**RFTN1 Raftlin, lipid raft linker 1, Macaca fascicularis [G7NY19]**

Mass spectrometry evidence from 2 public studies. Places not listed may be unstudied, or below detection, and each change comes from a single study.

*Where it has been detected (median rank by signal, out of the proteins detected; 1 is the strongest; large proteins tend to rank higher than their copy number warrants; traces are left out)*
cerebral cortex: no. 2300 of 5300 (1 study)
spinal cord: no. 3400 of 5200 (1 study)

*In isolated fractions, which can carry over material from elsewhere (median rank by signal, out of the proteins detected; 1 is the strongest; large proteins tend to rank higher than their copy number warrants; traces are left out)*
cerebral cortex, synaptosomes: no. 2200 of 7900 (1 study)